## SM 18:1;O2/19:1

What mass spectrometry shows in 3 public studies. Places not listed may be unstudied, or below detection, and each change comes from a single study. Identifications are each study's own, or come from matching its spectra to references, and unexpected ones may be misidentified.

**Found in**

• cerebral cortex (Mus musculus) [1 study]

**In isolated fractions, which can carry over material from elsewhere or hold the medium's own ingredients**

• frontal cortex, extracellular vesicles (Homo sapiens) [1 study]

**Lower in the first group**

• colorectal cancer vs healthy controls — human feces — 4.3x (n=30)